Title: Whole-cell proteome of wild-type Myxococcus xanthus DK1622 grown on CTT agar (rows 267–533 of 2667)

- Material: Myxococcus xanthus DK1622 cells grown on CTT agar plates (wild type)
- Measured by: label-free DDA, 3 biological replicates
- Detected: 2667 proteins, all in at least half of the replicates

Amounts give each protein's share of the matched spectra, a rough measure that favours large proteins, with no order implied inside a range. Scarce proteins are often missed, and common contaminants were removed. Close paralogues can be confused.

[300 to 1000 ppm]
Acetyl-CoA carboxylase, biotin carboxyl carrier protein (accB); Acetyl-CoA carboxylase, biotin carboxylase (accC); Acyl-CoA dehydrogenase (acdA); Adventurous gliding motility protein AglT (aglT); Lysophospholipase AgmH (agmH); Adventurous gliding motility protein AgmX (agmX); Phosphomannomutase/phosphoglucomutase (algC); Acetylornithine deacetylase (argE); Aspartate-semialdehyde dehydrogenase (asd); Asparagine--tRNA ligase (asnS); N-succinylarginine dihydrolase (astB); ATP synthase gamma chain (atpG); ATP synthase subunit delta (atpH); Bactofilin BacP (bacP); Carbamoyl-phosphate synthase small chain (carA); Sensor histidine kinase/response regulator CheA4 (cheA4).
ATP-dependent chaperone protein ClpB (clpB); ATP-dependent Clp protease proteolytic subunit 2 (clpP2); 3-hydroxybutyryl-CoA dehydratase (crt); 4-hydroxy-tetrahydrodipicolinate synthase (dapA); RNA helicase DeaD (deaD); Purine nucleoside phosphorylase DeoD-type (deoD); DofB protein (dofB); Dipeptidyl peptidase IV (dpp4); Electron transfer flavoprotein, alpha subunit (etfA); Electron transfer flavoprotein, beta subunit (etfB); 3-oxoacyl-(Acyl-carrier-protein) reductase (fabG); Fatty oxidation complex, alpha subunit (fadJ); Signal recognition particle protein (ffh); Ribosome-recycling factor (frr); Frizzy aggregation protein FrzCD (frzCD); Gliding motility regulatory protein (frzE).
UDP-glucose 4-epimerase (galE); UTP--glucose-1-phosphate uridylyltransferase (galU); Aminomethyltransferase (gcvT); Glycogen synthase (glgA); Glucose-1-phosphate adenylyltransferase (glgC); Alpha-1,4 glucan phosphorylase (glgP); Glutamine synthetase (glnA); Fructose-1,6-bisphosphatase (glpX); Glutamate--tRNA ligase (gltX); Serine hydroxymethyltransferase (glyA); GDP-mannose 4,6-dehydratase (gmd); 2,3-bisphosphoglycerate-independent phosphoglycerate mutase (gpmI); Glycerol-3-phosphate dehydrogenase [NAD(P)+] (gpsA); Co-chaperonin GroES (groES); Glutathione S-transferase (gst); DNA gyrase subunit A (gyrA).
DNA gyrase subunit B (gyrB); Uroporphyrinogen decarboxylase (hemE); Histidinol-phosphate aminotransferase (hisC); Homogentisate 1,2-dioxygenase (hmgA); Putative K(+)-stimulated pyrophosphate-energized sodium pump (hppA); 4-hydroxyphenylpyruvate dioxygenase (hppD); DNA-binding reponse regulator HsfA (hsfA); Response regulator/sensor histidine kinase HsfB (hsfB); DNA-binding protein HU (hup); Imidazolonepropionase (hutI); Threonine dehydratase (ilvA); Isoquinoline 1-oxidoreductase, beta subunit (iorB); Leucine--tRNA ligase (leuS); DNA ligase (ligA); Methyl accepting chemotaxis protein (mcp); Mutual gliding-motility protein MglA (mglA).
Methylmalonate-semialdehyde dehydrogenase (mmsA); Rod shape-determining protein MreB (mreB); Methylmalonyl-CoA mutase, beta subunit (mutA); Methylmalonyl-CoA mutase, alpha subunit (mutB); Hydroxymethylglutaryl-CoA synthase (mvaS); Amidohydrolase family protein (MXAN_0094); Peptidase, M28D (Aminopeptidase ES-62) subfamily (MXAN_0100); TssC1 N-terminal domain-containing protein (MXAN_0113); SGNH/GDSL hydrolase family protein (MXAN_0133); RNA-directed DNA polymerase domain protein (MXAN_0140); SWIM zinc finger domain protein (MXAN_0141); Oxidoreductase, short chain dehydrogenase/reductase family (MXAN_0211); Aminotransferase, class I and II family protein (MXAN_0212); Peptidase homolog, M20 family (MXAN_0255); Aminotransferase, class V (MXAN_0256); TIGR00266 family protein (MXAN_0412).
Putative TonB-dependent receptor (MXAN_0518); DNA helicase (MXAN_0520); Aminotransferase, class I (MXAN_0531); Uncharacterized protein (MXAN_0572); Uncharacterized protein (MXAN_0584); Oxidoreductase, aldo/keto reductase family (MXAN_0678); FIST domain protein (MXAN_0734); Type II/IV secretion system ATPase, TadA family (MXAN_0759); von Willebrand factor type A domain protein (MXAN_0776); Peptidase, M16 (Pitrilysin) family (MXAN_0792); Uncharacterized protein (MXAN_0816); Glutathione S-transferase domain protein (MXAN_0874); 2-aminomuconic semialdehyde dehydrogenase (MXAN_0921); AMP-binding protein (MXAN_0949); Peptidase, M14 family (MXAN_0964); Putative S-adenosyl-L-methionine: L-methionine S-methyltransferase (MXAN_1123).
Peptidyl-prolyl cis-trans isomerase (MXAN_1176); FKBP-type peptidyl-prolyl isomerase, trigger factor family (MXAN_1178); Conserved domain protein (MXAN_1193); Serine/threonine kinase family protein (MXAN_1234); FHA domain protein (MXAN_1361); Transcriptional regulator, LysR family (MXAN_1402); Teichoic acid biosynthesis protein (MXAN_1404); NAD-dependent epimerase/dehydratase family protein (MXAN_1416); Putative TonB protein (MXAN_1449); Putative lipoprotein MlpA (MXAN_1451); LarA-like N-terminal domain-containing protein (MXAN_1529); DNA topoisomerase domain protein (MXAN_1532); Putative lipoprotein (MXAN_1539); WD domain G-beta repeat protein (MXAN_1658); Deoxyhypusine synthase family protein (MXAN_1678); Cytochrome P450 family protein (MXAN_1743).
Lipoxygenase family protein (MXAN_1744); Putative serine/threonine protein kinase (MXAN_1892); OmpA domain protein (MXAN_2090); Aspartate kinase/homoserine dehydrogenase (MXAN_2278); O-methyltransferase family protein (MXAN_2296); TolB protein protein (MXAN_2422); Putative lipoprotein (MXAN_2423); Uncharacterized protein (MXAN_2454); Tetratricopeptide repeat protein (MXAN_2465); Cyclic nucleotide-binding domain protein (MXAN_2521); Uncharacterized protein (MXAN_2526); Semialdehyde dehydrogenase family protein (MXAN_2560); Methyltransferase, RsmB/NOP family (MXAN_2578); Thioesterase domain protein (MXAN_2590); Peptidylprolyl isomerase (MXAN_2644); Vegetative protein (MXAN_2650).
5'-nucleotidase family protein (MXAN_2661); Desaturase (MXAN_2696); Putative lipoprotein (MXAN_2710); Putative lipoprotein (MXAN_2792); Polyketide/non-ribosomal peptide synthetase (MXAN_2798); SNF2/helicase domain protein (MXAN_2859); Putative adventurous gliding motility protein (MXAN_2915); Putative long-chain-fatty-acid--CoA ligase (MXAN_2959); LysM domain protein (MXAN_3001); Kinesin (MXAN_3009); Adenosine/AMP deaminase family protein (MXAN_3029); Type II/IV secretion system protein (MXAN_3107); FHA domain/tetratricopeptide repeat protein (MXAN_3108); Peptidase M1 membrane alanine aminopeptidase domain-containing protein (MXAN_3159); Glycerol-3-phosphate 1-O-acyltransferase (MXAN_3288); Sensor histidine kinase/response regulator (MXAN_3290).
Peptidase, M13 (Neprilysin) family (MXAN_3440); Aspartokinase (MXAN_3466); NAD-dependent epimerase/dehydratase family protein (MXAN_3506); Putative long-chain-fatty-acid--CoA ligase (MXAN_3518); Porin (MXAN_3553); Iron-chelator utilization protein (MXAN_3639); Peptidase, M16 (Pitrilysin) family (MXAN_3712); Kinase, pfkB family (MXAN_3720); Aminotransferase, class II (MXAN_3748); Peptidylprolyl cis-trans isomerase, cyclophilin-type (MXAN_3764); Uncharacterized protein (MXAN_3767); 3-oxoacid CoA-transferase family, subunit A (MXAN_3790); ATP-binding protein, Mrp/Nbp35 family (MXAN_3803); PBS lyase HEAT-like repeat protein (MXAN_3838); Pyridine nucleotide-disulphide oxidoreductase (MXAN_3962); Sarcosine oxidase, beta subunit family protein (MXAN_3963).
ATPase (MXAN_3976); Putative acyl-CoA dehydrogenase (MXAN_3978); SPFH/band 7 domain protein (MXAN_3984); Putative lipoprotein (MXAN_3992); Arsenical pump-driving ATPase (MXAN_4041); PrkA AAA domain-containing protein (MXAN_4046); HTH HARE-type domain-containing protein (MXAN_4155); Uncharacterized protein (MXAN_4157); Tetratricopeptide repeat protein (MXAN_4208); Oxidoreductase, zinc-binding dehydrogenase family (MXAN_4266); Uncharacterized protein (MXAN_4289); Uncharacterized protein (MXAN_4293); Non-ribosomal peptide synthetase (MXAN_4296); FAD-binding domain protein (MXAN_4302); Amino acid adenyltransferase (MXAN_4305); Protein phosphatase/cyclic nucleotide-binding domain protein (MXAN_4398).
Cephalosporin hydroxylase family protein (MXAN_4410); Putative agmatinase (MXAN_4431); Peptidase, S1C (Protease Do) subfamily (MXAN_4433); Putative serine/threonine protein kinase (MXAN_4434); Putative cyclase/dehydrase (MXAN_4454); Polyketide synthase type I (MXAN_4526); Tetratricopeptide repeat protein (MXAN_4561); ABC transporter, ATP-binding protein (MXAN_4586); Non-ribosomal peptide synthase (MXAN_4595); Non-ribosomal peptide synthase (MXAN_4601); Glycosyl transferase, group 2 family protein (MXAN_4619); Uncharacterized protein (MXAN_4641); Putative Flp pilus assembly protein CpaB (MXAN_4652); Putative lipoprotein (MXAN_4747); Uncharacterized protein (MXAN_4860); DEAD/DEAH box helicase (MXAN_4864).
FHA domain/TonB domain protein (MXAN_4867); Sigma-54 dependent transcriptional regulator, Fis family (MXAN_4899); Group II decarboxylase family protein (MXAN_5012); Conserved domain protein (MXAN_5024); Peptidase, M16 (Pitrilysin) family (MXAN_5035); Aromatic amino acid hydroxylase, biopterin-dependent (MXAN_5127); Acetyl-CoA acetyltransferase family protein (MXAN_5135); Peptidase, M1 (Aminopeptidase N) family (MXAN_5137); Aminotransferase, class V (MXAN_5155); Heat shock protein 70 family protein (MXAN_5323); Ferritin (MXAN_5416); ATPase, AAA family (MXAN_5695); Lipoprotein, BMP family (MXAN_5711); Uncharacterized protein (MXAN_5793); Peptidase, M3 (Thimet oligopeptidase) family (MXAN_5836); Beta-ketoacyl synthase family protein (MXAN_5868).
Peptidase, M48 (Ste24 endopeptidase) family (MXAN_5933); Transglutaminase-like superfamily domain protein (MXAN_5953); Thermostable carboxypeptidase 1 (MXAN_5988); Peptidase, M20 (Glutamate carboxypeptidase) family (MXAN_6011); Conserved domain protein (MXAN_6050); Uncharacterized protein (MXAN_6084); DUF2911 domain-containing protein (MXAN_6196); Terpene synthase, metal binding domain protein (MXAN_6247); Radical SAM core domain-containing protein (MXAN_6263); Putative fumarylacetoacetate hydrolase (MXAN_6349); Tetratricopeptide repeat protein (MXAN_6419); Putative acyl-CoA dehydrogenase (MXAN_6432); Putative arginine N-succinyltransferase (MXAN_6454); Oxidoreductase, aldo/keto reductase family (MXAN_6482); Mannose-1-phosphate guanylyltransferase (MXAN_6501); Putative branched chain amino acid ABC transporter, periplasmic amino acid-binding protein (MXAN_6665).
Acetyltransferase, GNAT family (MXAN_6704); Transcriptional regulator, LuxR family (MXAN_6889); Aldehyde dehydrogenase (MXAN_6986); DnaK family protein (MXAN_7025); HAD superfamily (Subfamily IG) hydrolase, 5'-nucleotidase (MXAN_7091); S-(hydroxymethyl)glutathione dehydrogenase (MXAN_7094); Nicotinamidase (MXAN_7189); Oxidoreductase, short chain dehydrogenase/reductase family (MXAN_7310); Vegetative protein (MXAN_7355); Peptidase, M16B family member (MXAN_7497); Phosphoenolpyruvate carboxylase (ppc); Phosphoribosylaminoimidazole-succinocarboxamide synthase (purC); Bifunctional purine biosynthesis protein PurH (purH); Transcription termination factor Rho (rho); 3,4-dihydroxy-2-butanone 4-phosphate synthase/GTP cyclohydrolase II (ribBA); Pseudouridine synthase (rluB).
Ribulose-phosphate 3-epimerase (rpe); Ribonuclease PH (rph); Large ribosomal subunit protein uL3 (rplC); 50S ribosomal protein L5 (rplE); Large ribosomal subunit protein uL6 (rplF); Large ribosomal subunit protein uL10 (rplJ); Large ribosomal subunit protein uL11 (rplK); Large ribosomal subunit protein bL12 (rplL); Large ribosomal subunit protein uL14 (rplN); Large ribosomal subunit protein uL15 (rplO); Large ribosomal subunit protein bL17 (rplQ); Small ribosomal subunit protein uS3 (rpsC); Small ribosomal subunit protein uS5 (rpsE); 30S ribosomal protein S6 (rpsF); 30S ribosomal protein S9 (rpsI); Small ribosomal subunit protein uS11 (rpsK).
Small ribosomal subunit protein uS13 (rpsM); Protein-export membrane protein SecF (secF); Serine--tRNA ligase (serS); Superoxide dismutase (sodB); Superoxide dismutase (sodC); Probable transaldolase (tal); Thiazole synthase (thiG); tRNA pseudouridine synthase D (truD); Tyrosine--tRNA ligase (tyrS); Vegetative protein (vegA); Membrane protein insertase YidC (yidC).